Title: Rattus norvegicus Homer protein homolog 1 (Homer1)

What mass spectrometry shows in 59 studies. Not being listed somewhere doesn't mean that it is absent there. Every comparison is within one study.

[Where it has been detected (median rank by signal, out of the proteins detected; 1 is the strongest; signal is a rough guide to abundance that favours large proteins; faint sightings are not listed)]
visual cortex — no. 150 of 1900 (1 study)
medial prefrontal cortex — no. 330 of 4500 (1 study)
neocortex — no. 450 of 3300 (1 study)
lateral septum — no. 640 of 3800 (1 study)
frontal cortex — no. 800 of 5800 (2 studies, 380 to 1200)
nucleus accumbens — no. 830 of 5900 (2 studies, 520 to 1100)
hippocampus — no. 760 of 4200 (10 studies, middle half 630 to 810)
medial amygdala — no. 820 of 4500 (1 study)
brain — no. 900 of 3200 (9 studies, middle half 810 to 1000)
cortical neurons — no. 1100 of 4700 (1 study)
cerebral cortex — no. 1100 of 3900 (1 study)
skeletal muscle — no. 930 of 1700 (1 study)
right atrium — no. 1800 of 5700 (1 study)
heart — no. 1500 of 4200 (7 studies, 850 to 2100)
right ventricle — no. 1700 of 5300 (1 study)
spinal cord — no. 1900 of 6200 (3 studies, 160 to 4100)
left ventricle — no. 1800 of 5400 (1 study)
left atrium — no. 1900 of 5600 (1 study)
oligodendrocyte precursor cells — no. 1600 of 3400 (1 study)
cerebellum molecular layer — no. 2000 of 5100 (1 study)
atrial cardiomyocytes — no. 1900 of 4400 (1 study)
heart left ventricle — no. 1700 of 3300 (4 studies, 980 to 2400)
primitive heart tube — no. 2600 of 7100 (1 study)
heart ventricle — no. 1400 of 2100 (1 study)
cerebellar white matter — no. 2400 of 4900 (1 study)
heart primordium — no. 2900 of 7200 (1 study)
INS-1E cells — no. 4300 of 10000 (1 study)
cardiomyocytes — no. 3000 of 4700 (2 studies, 2800 to 3100)
kidney — no. 4100 of 7600 (2 studies, 4100 to 4200)
NR8383 cells — no. 4000 of 6000 (1 study)
neurointermediate lobe of pituitary — no. 4800 of 7800 (1 study)

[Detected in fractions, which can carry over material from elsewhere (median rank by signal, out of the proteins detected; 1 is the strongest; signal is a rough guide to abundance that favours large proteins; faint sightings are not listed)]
frontal cortex, synaptosomes — no. 300 of 6700 (1 study)
forebrain, postsynaptic density lattice — no. 99 of 360 (1 study)
prefrontal cortex, synaptosomes — no. 230 of 1800 (1 study)
cultured neurons, membranes — no. 310 of 2300 (1 study)
hippocampus, synaptoneurosomes — no. 580 of 3800 (1 study)
hippocampus, synaptosomes — no. 450 of 2100 (1 study)
striatum, membranes — no. 500 of 2400 (1 study)
INS-1E cells, nucleus — no. 1400 of 9300 (1 study)

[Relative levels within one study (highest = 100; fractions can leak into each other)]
brain 100, skeletal muscle 25, heart 10, spleen 5, down to kidney 2
fractions of INS-1E cells: nucleus 100, whole 14, membranes 14, cytoplasm 11

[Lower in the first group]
Tbx18 transduction vs GFP transduction, in neonatal rat ventricular myocytes in culture: 1.4× (n=5)

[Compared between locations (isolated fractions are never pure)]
cytoplasm vs total lysate, in Rattus norvegicus INS-1E cells: 1.7× lower (n=3)
nucleus vs total lysate, in Rattus norvegicus INS-1E cells: 6.6× higher (n=3)
liver vs brain, in Rattus norvegicus: 23× lower (n=8, technical repeats)
skeletal muscle vs heart, in Rattus norvegicus: 3× higher (n=8, technical repeats)